Title: Sus scrofa XP_020921358.1 – talin-1 isoform X5

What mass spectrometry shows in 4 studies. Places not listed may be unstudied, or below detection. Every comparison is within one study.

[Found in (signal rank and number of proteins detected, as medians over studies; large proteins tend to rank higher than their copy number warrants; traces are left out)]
• mandibular alveolar bone	#48 of 400 (1 study)
• maxillary alveolar bone	#53 of 430 (1 study)
• muscle satellite cells	#190 of 2700 (1 study)
• skeletal muscle	#260 of 1800 (2 studies, 250 to 280)
• skeletal muscle (thigh)	#280 of 1700 (1 study)
• skeletal muscle (upper arm)	#270 of 1600 (1 study)
• heart	#270 of 1300 (2 studies, 190 to 340)

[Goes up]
• DMD exon 52 deletion vs wild type, younger than 1 week, in skeletal muscle of domestic pigs: 2.3-fold (n=4)
• DMD exon 52 deletion vs wild type, 4 months old, in skeletal muscle of domestic pigs: 6-fold (n=4)